## Chlorocebus sabaeus PGM3 (Phosphoacetylglucosamine mutase)

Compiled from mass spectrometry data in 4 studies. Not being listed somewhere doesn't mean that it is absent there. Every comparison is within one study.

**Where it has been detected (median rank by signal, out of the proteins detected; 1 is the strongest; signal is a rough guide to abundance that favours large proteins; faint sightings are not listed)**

• COS-7 cells: rank 2400 of 7900 (1 study)
• Vero E6 cells: rank 2300 of 5100 (2 studies, 1400 to 3200)
• Vero E6 cells (Chlorocebus sabaeus with Severe acute respiratory syndrome coronavirus 2): rank 2600 of 4400 (3 studies, 2000 to 3000)